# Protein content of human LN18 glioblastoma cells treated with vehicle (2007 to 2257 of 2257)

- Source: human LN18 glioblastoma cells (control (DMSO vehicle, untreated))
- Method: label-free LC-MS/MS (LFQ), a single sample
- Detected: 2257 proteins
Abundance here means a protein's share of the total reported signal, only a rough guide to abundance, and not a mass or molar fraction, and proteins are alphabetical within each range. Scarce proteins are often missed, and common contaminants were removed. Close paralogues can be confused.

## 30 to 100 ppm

| Gene | Accession | Protein |
| --- | --- | --- |
| AKAP8L | Q9ULX6 | A-kinase anchor protein 8-like |
| C5orf22 | Q49AR2 | UPF0489 protein C5orf22 |
| CIP2A | Q8TCG1 | Protein CIP2A |
| COMMD1 | Q8N668 | COMM domain-containing protein 1 |
| CRELD2 | Q6UXH1 | Protein disulfide isomerase CRELD2 |
| GNE | Q9Y223 | Bifunctional UDP-N-acetylglucosamine 2-epimerase/N-acetylmannosamine kinase |
| HDHD5 | Q9BXW7 | Haloacid dehalogenase-like hydrolase domain-containing 5 |
| HSPA4L | O95757 | Heat shock 70 kDa protein 4L |
| LAMB1 | P07942 | Laminin subunit beta-1 |
| LPP | Q93052 | Lipoma-preferred partner |
| NDUFS1 | P28331 | NADH-ubiquinone oxidoreductase 75 kDa subunit, mitochondrial |
| NFU1 | Q9UMS0 | NFU1 iron-sulfur cluster scaffold homolog, mitochondrial |
| NOL6 | Q9H6R4 | Nucleolar protein 6 |
| PQBP1 | O60828 | Polyglutamine-binding protein 1 |
| PRAF2 | O60831 | PRA1 family protein 2 |
| PSME4 | Q14997 | Proteasome activator complex subunit 4 |
| PURA | Q00577 | Transcriptional activator protein Pur-alpha |
| RAB18 | Q9NP72 | Ras-related protein Rab-18 |
| RNGTT | O60942 | mRNA-capping enzyme |
| RRP8 | O43159 | Ribosomal RNA-processing protein 8 |
| SCFD1 | Q8WVM8 | Sec1 family domain-containing protein 1 |
| SDF2L1 | Q9HCN8 | Stromal cell-derived factor 2-like protein 1 |
| SIN3A | Q96ST3 | Paired amphipathic helix protein Sin3a |
| TPMT | P51580 | Thiopurine S-methyltransferase |
| UTP20 | O75691 | Small subunit processome component 20 homolog |
| WAPL | Q7Z5K2 | Wings apart-like protein homolog |
| WDR11 | Q9BZH6 | WD repeat-containing protein 11 |
| YME1L1 | Q96TA2 | ATP-dependent zinc metalloprotease YME1L1 |
| ZW10 | O43264 | Centromere/kinetochore protein zw10 homolog |

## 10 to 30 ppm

| Gene name | Protein id | Protein name |
| --- | --- | --- |
| AARSD1 | Q9BTE6 | Alanyl-tRNA editing protein Aarsd1 |
| ABHD12 | Q8N2K0 | Lysophosphatidylserine lipase ABHD12 |
| ACAA1 | P09110 | 3-ketoacyl-CoA thiolase, peroxisomal |
| ACTR10 | Q9NZ32 | Actin-related protein 10 |
| ACY1 | Q03154 | Aminoacylase-1 |
| AFG2A | Q8NB90 | ATPase family gene 2 protein homolog A |
| AHCTF1 | Q8WYP5 | Protein ELYS |
| ALKBH5 | Q6P6C2 | RNA demethylase ALKBH5 |
| ANAPC1 | Q9H1A4 | Anaphase-promoting complex subunit 1 |
| ARFGEF2 | Q9Y6D5 | Brefeldin A-inhibited guanine nucleotide-exchange protein 2 |
| ARHGAP18 | Q8N392 | Rho GTPase-activating protein 18 |
| ARMT1 | Q9H993 | Damage-control phosphatase ARMT1 |
| ASCC3 | Q8N3C0 | Activating signal cointegrator 1 complex subunit 3 |
| ASPSCR1 | Q9BZE9 | Tether containing UBX domain for GLUT4 |
| ATAD1 | Q8NBU5 | Outer mitochondrial transmembrane helix translocase |
| ATG4B | Q9Y4P1 | Cysteine protease ATG4B |
| ATG5 | Q9H1Y0 | Autophagy protein 5 |
| ATP5PF | P18859 | ATP synthase peripheral stalk subunit F6, mitochondrial |
| ATP6AP1 | Q15904 | V-type proton ATPase subunit S1 |
| ATP6V1H | Q9UI12 | V-type proton ATPase subunit H |
| BCAT1 | P54687 | Branched-chain-amino-acid aminotransferase, cytosolic |
| BICD2 | Q8TD16 | Protein bicaudal D homolog 2 |
| BIRC6 | Q9NR09 | Dual E2 ubiquitin-conjugating enzyme/E3 ubiquitin-protein ligase BIRC6 |
| BOD1L1 | Q8NFC6 | Biorientation of chromosomes in cell division protein 1-like 1 |
| BRAT1 | Q6PJG6 | Integrator complex assembly factor BRAT1 |
| BRCC3 | P46736 | Lys-63-specific deubiquitinase BRCC36 |
| BTAF1 | O14981 | TATA-binding protein-associated factor 172 |
| CASP8 | Q14790 | Caspase-8 |
| CCNK | O75909 | Cyclin-K |
| CDK5 | Q00535 | Cyclin-dependent kinase 5 |
| CDK5RAP3 | Q96JB5 | CDK5 regulatory subunit-associated protein 3 |
| CETN2 | P41208 | Centrin-2 |
| CLASP1 | Q7Z460 | CLIP-associating protein 1 |
| CLASP2 | O75122 | CLIP-associating protein 2 |
| CLPTM1 | O96005 | Putative lipid scramblase CLPTM1 |
| CMTR1 | Q8N1G2 | Cap-specific mRNA (nucleoside-2'-O-)-methyltransferase 1 |
| COIL | P38432 | Coilin |
| CORO1A | P31146 | Coronin-1A |
| CPT2 | P23786 | Carnitine O-palmitoyltransferase 2, mitochondrial |
| CTDSPL2 | Q05D32 | CTD small phosphatase-like protein 2 |
| CTH | P32929 | Cystathionine gamma-lyase |
| DAXX | Q9UER7 | Death domain-associated protein 6 |
| DCK | P27707 | Deoxycytidine kinase |
| DCUN1D5 | Q9BTE7 | DCN1-like protein 5 |
| DDX50 | Q9BQ39 | ATP-dependent RNA helicase DDX50 |
| DERA | Q9Y315 | Deoxyribose-phosphate aldolase |
| DHPS | P49366 | Deoxyhypusine synthase |
| DHX30 | Q7L2E3 | ATP-dependent RNA helicase DHX30 |
| DNAJC11 | Q9NVH1 | DnaJ homolog subfamily C member 11 |
| DNTTIP2 | Q5QJE6 | Deoxynucleotidyltransferase terminal-interacting protein 2 |
| DRG2 | P55039 | Developmentally-regulated GTP-binding protein 2 |
| EIF4G3 | O43432 | Eukaryotic translation initiation factor 4 gamma 3 |
| ENG | P17813 | Endoglin |
| EPM2AIP1 | Q7L775 | EPM2A-interacting protein 1 |
| EPS8L2 | Q9H6S3 | Epidermal growth factor receptor kinase substrate 8-like protein 2 |
| ERVK3-1 | B3KNS4 | Endogenous retrovirus group K3 member 1 |
| EVI2B | P34910 | Protein EVI2B |
| FAM114A1 | Q8IWE2 | Protein NOXP20 |
| FASTKD2 | Q9NYY8 | FAST kinase domain-containing protein 2, mitochondrial |
| FHOD1 | Q9Y613 | FH1/FH2 domain-containing protein 1 |
| FRYL | O94915 | Protein furry homolog-like |
| FTSJ1 | Q9UET6 | tRNA (cytidine(32)/guanosine(34)-2'-O)-methyltransferase |
| FUCA1 | P04066 | Tissue alpha-L-fucosidase |
| GALNT7 | Q86SF2 | N-acetylgalactosaminyltransferase 7 |
| GINS3 | Q9BRX5 | DNA replication complex GINS protein PSF3 |
| GLB1 | P16278 | Beta-galactosidase |
| GLMN | Q92990 | Glomulin |
| GOLPH3 | Q9H4A6 | Golgi phosphoprotein 3 |
| GOSR1 | O95249 | Golgi SNAP receptor complex member 1 |
| GSDMD | P57764 | Gasdermin-D |
| GSK3A | P49840 | Glycogen synthase kinase-3 alpha |
| GTF3C1 | Q12789 | General transcription factor 3C polypeptide 1 |
| GTF3C3 | Q9Y5Q9 | General transcription factor 3C polypeptide 3 |
| GTF3C4 | Q9UKN8 | General transcription factor 3C polypeptide 4 |
| HADH | Q16836 | Hydroxyacyl-coenzyme A dehydrogenase, mitochondrial |
| HBS1L | Q9Y450 | HBS1-like protein |
| HEATR3 | Q7Z4Q2 | HEAT repeat-containing protein 3 |
| HS2ST1 | Q7LGA3 | Heparan sulfate 2-O-sulfotransferase 1 |
| HTT | P42858 | Huntingtin |
| IAH1 | Q2TAA2 | Isoamyl acetate-hydrolyzing esterase 1 homolog |
| IFI35 | P80217 | Interferon-induced 35 kDa protein |
| IFRD2 | Q12894 | Interferon-related developmental regulator 2 |
| ING5 | Q8WYH8 | Inhibitor of growth protein 5 |
| INPPL1 | O15357 | Phosphatidylinositol 3,4,5-trisphosphate 5-phosphatase 2 |
| INTS3 | Q68E01 | Integrator complex subunit 3 |
| IQGAP3 | Q86VI3 | Ras GTPase-activating-like protein IQGAP3 |
| ISOC1 | Q96CN7 | Isochorismatase domain-containing protein 1 |
| KAT7 | O95251 | Histone acetyltransferase KAT7 |
| KCMF1 | Q9P0J7 | E3 ubiquitin-protein ligase KCMF1 |
| KDM3B | Q7LBC6 | Lysine-specific demethylase 3B |
| KIF23 | Q02241 | Kinesin-like protein KIF23 |
| KIF2C | Q99661 | Kinesin-like protein KIF2C |
| KNTC1 | P50748 | Kinetochore-associated protein 1 |
| KYNU | Q16719 | Kynureninase |
| LARP4 | Q71RC2 | La-related protein 4 |
| LIG1 | P18858 | DNA ligase 1 |
| LIMCH1 | Q9UPQ0 | LIM and calponin homology domains-containing protein 1 |
| LMF2 | Q9BU23 | Lipase maturation factor 2 |
| LOXL2 | Q9Y4K0 | Lysyl oxidase homolog 2 |
| LSM7 | Q9UK45 | U6 snRNA-associated Sm-like protein LSm7 |
| MAP7D3 | Q8IWC1 | MAP7 domain-containing protein 3 |
| MBD3 | O95983 | Methyl-CpG-binding domain protein 3 |
| MDC1 | Q14676 | Mediator of DNA damage checkpoint protein 1 |
| MED15 | Q96RN5 | Mediator of RNA polymerase II transcription subunit 15 |
| MOB4 | Q9Y3A3 | MOB-like protein phocein |
| MPST | P25325 | 3-mercaptopyruvate sulfurtransferase |
| MRE11 | P49959 | Double-strand break repair protein MRE11 |
| MRPL1 | Q9BYD6 | Large ribosomal subunit protein uL1m |
| MRPL11 | Q9Y3B7 | Large ribosomal subunit protein uL11m |
| MRPL28 | Q13084 | Large ribosomal subunit protein bL28m |
| MSH3 | P20585 | DNA mismatch repair protein Msh3 |
| MYO19 | Q96H55 | Unconventional myosin-XIX |
| MYO9B | Q13459 | Unconventional myosin-IXb |
| NAA25 | Q14CX7 | N-alpha-acetyltransferase 25, NatB auxiliary subunit |
| NCDN | Q9UBB6 | Neurochondrin |
| NCK1/NCK2 | P16333 | SH2/SH3 adapter protein NCK1 |
| NEDD4L | Q96PU5 | E3 ubiquitin-protein ligase NEDD4-like |
| NELFCD | Q8IXH7 | Negative elongation factor C/D |
| NF1 | P21359 | Neurofibromin |
| NNMT | P40261 | Nicotinamide N-methyltransferase |
| NR2C2AP | Q86WQ0 | Nuclear receptor 2C2-associated protein |
| NT5C2 | P49902 | Cytosolic purine 5'-nucleotidase |
| NT5DC2 | Q9H857 | 5'-nucleotidase domain-containing protein 2 |
| NUP85 | Q9BW27 | Nuclear pore complex protein Nup85 |
| OSBPL8 | Q9BZF1 | Oxysterol-binding protein-related protein 8 |
| PACSIN3 | Q9UKS6 | Protein kinase C and casein kinase substrate in neurons protein 3 |
| PALS1 | Q8N3R9 | Protein PALS1 |
| PANX1 | Q96RD7 | Pannexin-1 |
| PAPOLA | P51003 | Poly(A) polymerase alpha |
| PARP4 | Q9UKK3 | Protein mono-ADP-ribosyltransferase PARP4 |
| PEX3 | P56589 | Peroxisomal biogenesis factor 3 |
| PHC2 | Q8IXK0 | Polyhomeotic-like protein 2 |
| PHIP | Q8WWQ0 | PH-interacting protein |
| PI4K2A | Q9BTU6 | Phosphatidylinositol 4-kinase type 2-alpha |
| PIGK | Q92643 | GPI-anchor transamidase |
| PIK3C2A | O00443 | Phosphatidylinositol 4-phosphate 3-kinase C2 domain-containing subunit alpha |
| PIK3R4 | Q99570 | Phosphoinositide 3-kinase regulatory subunit 4 |
| PLS1 | Q14651 | Plastin-1 |
| PMPCB | O75439 | Mitochondrial-processing peptidase subunit beta |
| POLR1A | O95602 | DNA-directed RNA polymerase I subunit RPA1 |
| PPIP5K2/PPIP5K1 | O43314 | Inositol hexakisphosphate and diphosphoinositol-pentakisphosphate kinase 2 |
| PPP2R5D | Q14738 | Serine/threonine-protein phosphatase 2A 56 kDa regulatory subunit delta isoform |
| PPP4R3A | Q6IN85 | Serine/threonine-protein phosphatase 4 regulatory subunit 3A |
| PRCP | P42785 | Lysosomal Pro-X carboxypeptidase |
| PRKRA | O75569 | Interferon-inducible double-stranded RNA-dependent protein kinase activator A |
| PRP4K | Q13523 | Serine/threonine-protein kinase PRP4 homolog |
| PRXL2A | Q9BRX8 | Peroxiredoxin-like 2A |
| PTCD3 | Q96EY7 | Small ribosomal subunit protein mS39 |
| PUDP | Q08623 | Pseudouridine-5'-phosphatase |
| PUS1 | Q9Y606 | Pseudouridylate synthase 1 homolog |
| RAB3GAP2 | Q9H2M9 | Rab3 GTPase-activating protein non-catalytic subunit |
| RAP1GDS1 | P52306 | Rap1 GTPase-GDP dissociation stimulator 1 |
| RB1 | P06400 | Retinoblastoma-associated protein |
| RBM27 | Q9P2N5 | RNA-binding protein 27 |
| REXO2 | Q9Y3B8 | Oligoribonuclease, mitochondrial |
| RIF1 | Q5UIP0 | Telomere-associated protein RIF1 |
| RIPOR1 | Q6ZS17 | Rho family-interacting cell polarization regulator 1 |
| RO60 | P10155 | RNA-binding protein RO60 |
| RPAP3 | Q9H6T3 | RNA polymerase II-associated protein 3 |
| RRP1B | Q14684 | Ribosomal RNA processing protein 1 homolog B |
| SAMHD1 | Q9Y3Z3 | Deoxynucleoside triphosphate triphosphohydrolase SAMHD1 |
| SCRIB | Q14160 | Protein scribble homolog |
| SEC24A | O95486 | Protein transport protein Sec24A |
| SENP3 | Q9H4L4 | Sentrin-specific protease 3 |
| SHC1 | P29353 | SHC-transforming protein 1 |
| SKIC8 | Q9GZS3 | Superkiller complex protein 8 |
| SLC12A4 | Q9UP95 | Solute carrier family 12 member 4 |
| SLC27A3 | Q5K4L6 | Long-chain fatty acid transport protein 3 |
| SLC4A1AP | Q9BWU0 | Kanadaptin |
| SMTN | P53814 | Smoothelin |
| SNAPIN | O95295 | SNARE-associated protein Snapin |
| SPC24 | Q8NBT2 | Kinetochore protein Spc24 |
| SPECC1 | Q5M775 | Cytospin-B |
| TACC3 | Q9Y6A5 | Transforming acidic coiled-coil-containing protein 3 |
| TBCC | Q15814 | Tubulin-specific chaperone C |
| TBL1XR1 | Q9BZK7 | F-box-like/WD repeat-containing protein TBL1XR1 |
| TBXAS1 | P24557 | Thromboxane-A synthase |
| TELO2 | Q9Y4R8 | Telomere length regulation protein TEL2 homolog |
| TERF2 | Q15554 | Telomeric repeat-binding factor 2 |
| TIMELESS | Q9UNS1 | Protein timeless homolog |
| TM9SF4 | Q92544 | Transmembrane 9 superfamily member 4 |
| TMF1 | P82094 | TATA element modulatory factor |
| TMTC3 | Q6ZXV5 | Protein O-mannosyl-transferase TMTC3 |
| TOE1 | Q96GM8 | Target of EGR1 protein 1 |
| TOM1 | O60784 | Target of Myb1 membrane trafficking protein |
| TP53BP1 | Q12888 | TP53-binding protein 1 |
| TPRKB | Q9Y3C4 | EKC/KEOPS complex subunit TPRKB |
| TRMT11 | Q7Z4G4 | tRNA (guanine(10)-N(2))-methyltransferase TRMT11 |
| TTC4 | O95801 | Tetratricopeptide repeat protein 4 |
| TUBGCP2 | Q9BSJ2 | Gamma-tubulin complex component 2 |
| UBR5 | O95071 | E3 ubiquitin-protein ligase UBR5 |
| UBXN4 | Q92575 | UBX domain-containing protein 4 |
| UCK2 | Q9BZX2 | Uridine-cytidine kinase 2 |
| USP11 | P51784 | Ubiquitin carboxyl-terminal hydrolase 11 |
| USP4 | Q13107 | Ubiquitin carboxyl-terminal hydrolase 4 |
| UTP15 | Q8TED0 | U3 small nucleolar RNA-associated protein 15 homolog |
| VAC14 | Q08AM6 | Protein VAC14 homolog |
| VIPAS39 | Q9H9C1 | Spermatogenesis-defective protein 39 homolog |
| VPS33B | Q9H267 | Vacuolar protein sorting-associated protein 33B |
| VPS53 | Q5VIR6 | Vacuolar protein sorting-associated protein 53 homolog |
| WASF2/WASF3 | Q9Y6W5 | Actin-binding protein WASF2 |
| WASHC4 | Q2M389 | WASH complex subunit 4 |
| WDR26 | Q9H7D7 | WD repeat-containing protein 26 |
| WDR55 | Q9H6Y2 | WD repeat-containing protein 55 |
| WDR75 | Q8IWA0 | WD repeat-containing protein 75 |
| WFS1 | O76024 | Wolframin |
| XPO6 | Q96QU8 | Exportin-6 |
| YRDC | Q86U90 | Threonylcarbamoyl-AMP synthase |
| ZC3H13 | Q5T200 | Zinc finger CCCH domain-containing protein 13 |
| ZCCHC8 | Q6NZY4 | Zinc finger CCHC domain-containing protein 8 |
| ZNF598 | Q86UK7 | E3 ubiquitin-protein ligase ZNF598 |

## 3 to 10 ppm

| Symbol | Protein id | Description |
| --- | --- | --- |
| CDC123 | O75794 | Translation initiation factor eIF2 assembly protein |
| DPH2 | Q9BQC3 | 2-(3-amino-3-carboxypropyl)histidine synthase subunit 2 |
| GFM2 | Q969S9 | Ribosome-releasing factor 2, mitochondrial |
| GINS2 | Q9Y248 | DNA replication complex GINS protein PSF2 |
| MVK | Q03426 | Mevalonate kinase |
| P3H3 | Q8IVL6 | Prolyl 3-hydroxylase 3 |
| PPIC | P45877 | Peptidyl-prolyl cis-trans isomerase C |
| SLFN5 | Q08AF3 | Schlafen family member 5 |
| STXBP3 | O00186 | Syntaxin-binding protein 3 |
| TRMT2A | Q8IZ69 | tRNA (uracil-5-)-methyltransferase homolog A |
| VPS33A | Q96AX1 | Vacuolar protein sorting-associated protein 33A |